## LOC111770931 (Acid ceramidase), Equus caballus

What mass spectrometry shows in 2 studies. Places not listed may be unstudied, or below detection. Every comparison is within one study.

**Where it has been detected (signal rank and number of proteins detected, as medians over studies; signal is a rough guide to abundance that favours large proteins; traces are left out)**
* articular cartilage — #950 of 3000 (1 study)
* superficial digital flexor tendon — #1400 of 4600 (1 study)
* deep digital flexor tendon — #1700 of 3900 (1 study)
* common digital extensor tendon — #2000 of 3800 (1 study)

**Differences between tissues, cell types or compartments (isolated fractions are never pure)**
* Equus caballus | superficial digital flexor tendon vs common digital extensor tendon | 1.6x higher (n=19)